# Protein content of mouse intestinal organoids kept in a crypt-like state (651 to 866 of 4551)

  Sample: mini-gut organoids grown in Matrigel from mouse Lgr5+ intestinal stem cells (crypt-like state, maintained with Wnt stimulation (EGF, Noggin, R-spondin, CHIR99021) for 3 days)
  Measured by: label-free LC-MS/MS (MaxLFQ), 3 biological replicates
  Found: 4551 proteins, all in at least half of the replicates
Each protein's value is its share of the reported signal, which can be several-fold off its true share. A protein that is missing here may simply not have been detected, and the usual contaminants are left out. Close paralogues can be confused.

| Gene | Abundance (%) |
| --- | --- |
| Nasp | 0.027 |
| Vps35 | 0.027 |
| Acads | 0.027 |
| Ola1 | 0.027 |
| Itga2 | 0.027 |
| Slc25a13 | 0.027 |
| Anp32b | 0.027 |
| Itpr3 | 0.027 |
| Psma3 | 0.027 |
| Capzb | 0.027 |
| Tpd52 | 0.027 |
| Ndufs2 | 0.027 |
| Srsf2 | 0.027 |
| Rad23b | 0.027 |
| Rangap1 | 0.027 |
| Psma6 | 0.026 |
| Eif4b | 0.026 |
| Mrpl12 | 0.026 |
| Letm1 | 0.026 |
| Fbp2 | 0.026 |
| St13 | 0.026 |
| Uqcrq | 0.026 |
| Atp6v1a | 0.026 |
| Pdlim1 | 0.026 |
| U2af1 | 0.026 |
| Aprt | 0.026 |
| Acin1 | 0.026 |
| Ube2n | 0.026 |
| Gmps | 0.026 |
| Idh3g | 0.026 |
| Myo1a | 0.026 |
| Mmp7 | 0.026 |
| Capza2 | 0.025 |
| Gls | 0.025 |
| Stt3a | 0.025 |
| Nup93 | 0.025 |
| Rps15 | 0.025 |
| Erh | 0.025 |
| Nnt | 0.025 |
| Psmb5 | 0.025 |
| Ndufa8 | 0.025 |
| Lman1 | 0.025 |
| Cpt2 | 0.025 |
| Nap1l1 | 0.025 |
| Rac1/Rac3 | 0.025 |
| Gpd1 | 0.025 |
| Tuba1c/Tuba8 | 0.025 |
| Scp2 | 0.025 |
| Ppp2ca | 0.025 |
| Olfm4 | 0.025 |
| Ndufa4 | 0.025 |
| Plin3 | 0.025 |
| Smc2 | 0.025 |
| Tra2b | 0.025 |
| Gsn | 0.024 |
| Top2b | 0.024 |
| Pds5a | 0.024 |
| Ppp1r12a | 0.024 |
| S100a10 | 0.024 |
| Usp14 | 0.024 |
| Dnmt1 | 0.024 |
| Ndufa9 | 0.024 |
| Bpnt1 | 0.024 |
| Cox5b | 0.024 |
| Tjp1 | 0.024 |
| Mta2 | 0.024 |
| Twf1 | 0.024 |
| Smc1a | 0.024 |
| Cycs | 0.024 |
| Sri | 0.024 |
| Septin7 | 0.024 |
| Stmn1 | 0.024 |
| Psmd7 | 0.024 |
| Eif5b | 0.023 |
| Parp1 | 0.023 |
| Farsb | 0.023 |
| Adh1 | 0.023 |
| Eif4g2 | 0.023 |
| Nop2 | 0.023 |
| Arpc3 | 0.023 |
| Cpne3 | 0.023 |
| Etfdh | 0.023 |
| Csde1 | 0.023 |
| Pgap1 | 0.023 |
| Lig1 | 0.023 |
| Iars2 | 0.023 |
| Snrpa | 0.023 |
| Acox1 | 0.023 |
| Psma5 | 0.023 |
| Tnpo1 | 0.023 |
| Nudc | 0.022 |
| Pgm1 | 0.022 |
| Ube2l3 | 0.022 |
| Sod2 | 0.022 |
| Psmd12 | 0.022 |
| Pls3 | 0.022 |
| Pak2 | 0.022 |
| Clta | 0.022 |
| Prps1 | 0.022 |
| Gstm3 | 0.022 |
| Nedd4 | 0.022 |
| Atp5if1 | 0.022 |
| Eci1 | 0.022 |
| Rps29 | 0.022 |
| Pgm2 | 0.022 |
| Snrpb/Snrpn | 0.022 |
| Gss | 0.022 |
| Adh5 | 0.021 |
| Tmod3 | 0.021 |
| Snu13 | 0.021 |
| Usp5 | 0.021 |
| Pigr | 0.021 |
| Pdcd11 | 0.021 |
| Tcof1 | 0.021 |
| Atp5mf | 0.021 |
| Mif | 0.021 |
| Eif3d | 0.021 |
| Srp68 | 0.021 |
| Cmpk1 | 0.021 |
| Ang4 | 0.021 |
| Pafah1b3 | 0.021 |
| Itgb4 | 0.021 |
| Lss | 0.021 |
| Hint1 | 0.021 |
| Ipo7 | 0.021 |
| Rpl38 | 0.021 |
| Psma4 | 0.021 |
| Sf3a3 | 0.021 |
| Timm50 | 0.021 |
| Eif3i | 0.021 |
| Nsfl1c | 0.021 |
| Nat10 | 0.021 |
| Csnk2a1 | 0.021 |
| Sacm1l | 0.021 |
| Atp5mk | 0.021 |
| Akr7a2 | 0.021 |
| Sumo2 | 0.021 |
| Chchd3 | 0.021 |
| Cdk1 | 0.021 |
| Rps24 | 0.021 |
| U2af2 | 0.021 |
| U2surp | 0.02 |
| Hcfc1 | 0.02 |
| Atp6v1b2 | 0.02 |
| Ndufa10 | 0.02 |
| Gspt1 | 0.02 |
| Acadm | 0.02 |
| Khdrbs1 | 0.02 |
| Gnai2 | 0.02 |
| Farsa | 0.02 |
| Eif4h | 0.02 |
| Txnrd1 | 0.02 |
| Atp5f1e | 0.02 |
| Capn1 | 0.02 |
| Eif3g | 0.02 |
| Glod4 | 0.02 |
| Nsf | 0.02 |
| Ctsd | 0.02 |
| Sh3gl1 | 0.02 |
| Gale | 0.02 |
| Btf3 | 0.02 |
| Eif3h | 0.019 |
| Ctsb | 0.019 |
| Rpl36 | 0.019 |
| Strap | 0.019 |
| Ssr1 | 0.019 |
| Epb41l2 | 0.019 |
| Maoa | 0.019 |
| Kpna2 | 0.019 |
| Banf1 | 0.019 |
| Umps | 0.019 |
| Itga6 | 0.019 |
| Arhgap1 | 0.019 |
| Rab10 | 0.019 |
| Naa15 | 0.019 |
| Myo1c | 0.019 |
| Ehhadh | 0.019 |
| Prpf40a | 0.019 |
| Rbm25 | 0.019 |
| Ahsa1 | 0.019 |
| Eif1ax/Eif1a | 0.019 |
| Afg3l2 | 0.019 |
| Soat1 | 0.019 |
| Acad9 | 0.019 |
| Smarca4 | 0.019 |
| Fubp1 | 0.019 |
| Eml4 | 0.019 |
| Eif2a | 0.019 |
| Pygb | 0.019 |
| Myo5b | 0.019 |
| Ilf3 | 0.019 |
| Slc25a4 | 0.019 |
| Puf60 | 0.019 |
| Ptbp3 | 0.019 |
| Sap18 | 0.019 |
| Gfm1 | 0.019 |
| Rap1b | 0.019 |
| Defa16/Defa8/Defa7/… | 0.019 |
| Safb | 0.019 |
| Tomm40 | 0.019 |
| Cluh | 0.018 |
| Nap1l4 | 0.018 |
| Vasp | 0.018 |
| Eif3m | 0.018 |
| Slc25a11 | 0.018 |
| Cdc5l | 0.018 |
| Pfas | 0.018 |
| Sorbs2 | 0.018 |
| Atp2b1 | 0.018 |
| Luc7l2 | 0.018 |
| Cmas | 0.018 |
| Psmd8 | 0.018 |
| Hprt1 | 0.018 |
| Prpf6 | 0.018 |
| Lman2 | 0.018 |
| Cox6a1 | 0.018 |